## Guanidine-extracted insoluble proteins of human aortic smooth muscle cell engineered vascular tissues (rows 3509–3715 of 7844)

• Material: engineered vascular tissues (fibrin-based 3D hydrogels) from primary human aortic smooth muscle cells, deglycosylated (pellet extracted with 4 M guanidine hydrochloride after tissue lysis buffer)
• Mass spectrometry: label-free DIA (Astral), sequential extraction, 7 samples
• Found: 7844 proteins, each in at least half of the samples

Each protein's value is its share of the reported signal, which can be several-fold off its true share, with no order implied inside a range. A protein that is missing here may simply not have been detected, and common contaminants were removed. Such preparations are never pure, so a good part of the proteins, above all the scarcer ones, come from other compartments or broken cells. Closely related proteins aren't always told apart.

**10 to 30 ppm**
• ABCD1; usual location: peroxisome and mitochondrion
• ACYP2
• ADAM17; usual location: cell membrane
• ADGRL2; usual location: postsynaptic cell membrane
• ADGRL4; usual location: cell membrane
• ADH1C; usual location: cytoplasm
• AGPAT2; usual location: endoplasmic reticulum
• AKAP10; usual location: mitochondrion and membrane
• ALDH3B1; usual location: cell membrane
• ARFGEF1; usual location: cytoplasm and perinuclear region
• ARHGEF17
• ARMC10; usual location: endoplasmic reticulum and mitochondrion
• ATF7IP; usual location: nucleus
• ATP5MK; usual location: mitochondrion
• BBS7; usual location: cell projection and cilium membrane
• BCL7C
• BCR; usual location: postsynaptic density and cell projection
• BET1; usual location: endoplasmic reticulum and Golgi
• BRAF; usual location: nucleus and cytoplasm
• BRI3; usual location: lysosome and cytoplasm
• BTAF1; usual location: nucleus
• C1S; usual location: secreted and cell surface
• C4BPB; usual location: secreted
• CALHM5; usual location: membrane
• CARD6
• CAT; usual location: peroxisome
• CBR4; usual location: mitochondrion
• CCDC9
• CCND1; usual location: nucleus and cytoplasm
• CDH11; usual location: cell membrane
• CGGBP1; usual location: nucleus
• CHUK; usual location: cytoplasm and nucleus
• CLINT1; usual location: cytoplasm and perinuclear region
• CLIP1; usual location: cytoplasm and cytoskeleton
• CMTR1; usual location: nucleus
• COLEC12; usual location: membrane
• COMMD4; usual location: cytoplasm and nucleus
• CPZ; usual location: secreted and extracellular space
• CRIPT; usual location: cytoplasm and synapse
• CSNK1D; usual location: cytoplasm and nucleus
• CWC22; usual location: nucleus
• CYBC1; usual location: endoplasmic reticulum
• CYP1B1; usual location: endoplasmic reticulum and microsome membrane
• DCAF1; usual location: cytoplasm and nucleus
• DCAF5
• DCAF8; usual location: nucleus and cytoplasm
• DHX16; usual location: nucleus and nucleoplasm
• DLG1; usual location: cell membrane and basolateral cell membrane
• DLG5; usual location: cell junction and cell membrane
• DNAAF10; usual location: dynein axonemal particle
• DNAJC2; usual location: nucleus and cytoplasm
• DNLZ; usual location: mitochondrion
• DOCK6; usual location: cytoplasm and perinuclear region
• DOLPP1; usual location: endoplasmic reticulum
• DUSP12; usual location: nucleus and cytoplasm
• DUSP23; usual location: cytoplasm and cytosol
• DVL2; usual location: cell membrane and cytoplasm
• E2F4; usual location: nucleus
• EDC3; usual location: cytoplasm and p-body
• EIF3J; usual location: cytoplasm
• EPG5; usual location: cytoplasm and perinuclear region
• ERAP2; usual location: endoplasmic reticulum
• ERCC2; usual location: nucleus and cytoplasm
• ESF1; usual location: nucleus and nucleolus
• EXOC5; usual location: cytoplasm and midbody
• EXOC6B
• EXOSC1; usual location: nucleus and nucleolus
• EXOSC7; usual location: nucleus and nucleolus
• EXT2; usual location: Golgi and endoplasmic reticulum
• FAM8A1; usual location: membrane
• FBXL8
• FBXO38; usual location: cytoplasm and cytosol
• FKBP2; usual location: endoplasmic reticulum
• FRRS1; usual location: membrane
• GADD45GIP1; usual location: mitochondrion and nucleus
• GNL3L; usual location: nucleus and nucleolus
• GPS2; usual location: nucleus and mitochondrion
• GRB10; usual location: cytoplasm
• GSPT2; usual location: cytoplasm
• GSS
• GSTT2B; usual location: cytoplasm and cytosol
• HAT1; usual location: nucleus and mitochondrion
• HDAC6; usual location: cytoplasm and cytoskeleton
• HECW2; usual location: cytoplasm and cytoskeleton
• IER3IP1; usual location: endoplasmic reticulum
• IKBKG; usual location: cytoplasm and nucleus
• INPP5K; usual location: endoplasmic reticulum and cytoplasm
• KATNAL1; usual location: cytoplasm and cytoskeleton
• KIF1C; usual location: cytoplasm and cytoskeleton
• KSR1; usual location: cytoplasm and membrane
• LBH; usual location: nucleus and cytoplasm
• LBR; usual location: nucleus and endoplasmic reticulum
• LDAH; usual location: lipid droplet and endoplasmic reticulum
• LIMD1; usual location: cytoplasm and nucleus
• LIPG; usual location: secreted
• LRRC15; usual location: cell membrane
• LSM1; usual location: cytoplasm and p-body
• LSM14A; usual location: cytoplasm and p-body
• LSM6; usual location: cytoplasm and nucleus
• LYAR; usual location: nucleus and nucleolus
• LYZ; usual location: secreted
• MAIP1; usual location: mitochondrion
• MAP1LC3B2/MAP1LC3B; usual location: cytoplasmic vesicle and autophagosome membrane
• MAPK13
• MAPKAPK3; usual location: nucleus and cytoplasm
• ME3; usual location: mitochondrion
• MED16; usual location: nucleus
• METTL9; usual location: endoplasmic reticulum and mitochondrion
• MFAP1; usual location: nucleus
• MFF; usual location: mitochondrion and peroxisome
• MICALL2; usual location: cell membrane and cell junction
• MIPEP; usual location: mitochondrion
• MSRB2; usual location: mitochondrion
• MT-CO1; usual location: mitochondrion
• MTCL2; usual location: cytoplasm and cytoskeleton
• MTFR1L; usual location: mitochondrion
• MTHFS; usual location: cytoplasm
• MTR; usual location: cytoplasm
• MTX3; usual location: mitochondrion
• MX2; usual location: cytoplasm and nucleus
• NARS2; usual location: mitochondrion
• NDUFB5; usual location: mitochondrion
• NDUFB7; usual location: mitochondrion
• NF2; usual location: cell projection and filopodium membrane
• NMRAL1; usual location: cytoplasm and perinuclear region
• NOP14; usual location: nucleus and nucleolus
• NRBP2; usual location: cytoplasm
• NXT2; usual location: nucleus and cytoplasm
• OCIAD2; usual location: endosome and mitochondrion
• OSBPL11; usual location: late endosome membrane and Golgi
• PARD3; usual location: cytoplasm and endomembrane system
• PARS2; usual location: mitochondrion
• PDCD11; usual location: nucleus and nucleolus
• PDPK1; usual location: cytoplasm and nucleus
• PHF23; usual location: nucleus and cytoplasm
• PIH1D1; usual location: nucleus
• PIP5K1A; usual location: cell membrane and cytoplasm
• PKN1; usual location: cytoplasm and nucleus
• PLEKHH3
• POLR1B; usual location: nucleus and nucleolus
• PPP1R13L; usual location: cytoplasm and nucleus
• PPP2R2D; usual location: cytoplasm
• PPP2R5C; usual location: nucleus and chromosome
• PSIP1; usual location: nucleus
• PSME2
• PSMG2; usual location: nucleus
• PTEN; usual location: cytoplasm and nucleus
• PTPN2; usual location: endoplasmic reticulum and nucleus
• PTPRA; usual location: cell membrane and cell junction
• PUM1; usual location: cytoplasm and p-body
• PVR; usual location: cell membrane and secreted
• RAP1A; usual location: cell membrane and cytoplasm
• RAP1GDS1; usual location: cytoplasm and cytosol
• RASSF8
• RBMS2; usual location: nucleus
• RCL1; usual location: nucleus and nucleolus
• RELCH; usual location: recycling endosome and Golgi
• RHOB; usual location: late endosome membrane and cell membrane
• RNF126; usual location: cytoplasm and nucleus
• RPRD1B; usual location: nucleus
• RRM2B; usual location: cytoplasm and nucleus
• SACS; usual location: cytoplasm
• SCAMP1; usual location: Golgi and recycling endosome membrane
• SCD; usual location: endoplasmic reticulum
• SCFD2
• SCYL2; usual location: cytoplasmic vesicle and clathrin-coated vesicle
• SELENOO; usual location: mitochondrion
• SETD3; usual location: cytoplasm and nucleus
• SH3BP4; usual location: membrane and clathrin-coated pit
• SIK3; usual location: cytoplasm
• SLC2A13; usual location: cell membrane
• SLC4A1AP; usual location: nucleus and cytoplasm
• SLC9A6; usual location: endosome membrane and recycling endosome membrane
• SMC4; usual location: nucleus and cytoplasm
• SRGAP2; usual location: cell membrane and cell projection
• SRPK2; usual location: cytoplasm and nucleus
• STAG1; usual location: nucleus and chromosome
• STAMBP; usual location: nucleus and membrane
• STK38L; usual location: cytoplasm and cytoskeleton
• SYDE1
• TBC1D13; usual location: membrane and cytoplasm
• TBC1D2B; usual location: early endosome
• TGFBRAP1; usual location: cytoplasm and early endosome
• THNSL1
• TMA16; usual location: nucleus
• TMED4; usual location: endoplasmic reticulum
• TMEM256; usual location: membrane
• TNFAIP3; usual location: cytoplasm and nucleus
• TNFRSF10B; usual location: membrane
• TRMT1; usual location: mitochondrion and nucleus
• TRPV2; usual location: cell membrane and cytoplasm
• TSC1; usual location: lysosome and cytoplasm
• TSPAN3; usual location: membrane
• TTC38
• TUSC3; usual location: endoplasmic reticulum
• UBE2O; usual location: cytoplasm and nucleus
• UNC119B; usual location: cell projection and cilium
• UQCRQ; usual location: mitochondrion
• UTP23; usual location: nucleus and nucleolus
• VPS51; usual location: Golgi and recycling endosome
• WARS2; usual location: mitochondrion
• WDR45; usual location: preautophagosomal structure and cytoplasm
• WDR75; usual location: nucleus and nucleolus
• YAF2; usual location: nucleus
• YIPF4; usual location: Golgi
• YTHDC2; usual location: cytoplasm and perinuclear region
• ZFPL1; usual location: Golgi